Title: Chlorocebus sabaeus B-TFIID TATA-box binding protein associated factor 1 (BTAF1)

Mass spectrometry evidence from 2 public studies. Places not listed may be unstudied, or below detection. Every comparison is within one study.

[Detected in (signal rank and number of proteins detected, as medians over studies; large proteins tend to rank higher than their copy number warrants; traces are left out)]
• COS-7 cells | no. 1400 of 7900 (1 study)
• Vero E6 cells (Chlorocebus sabaeus with Severe acute respiratory syndrome coronavirus 2) | no. 3800 of 6100 (1 study)
• Vero E6 cells | no. 3900 of 6100 (1 study)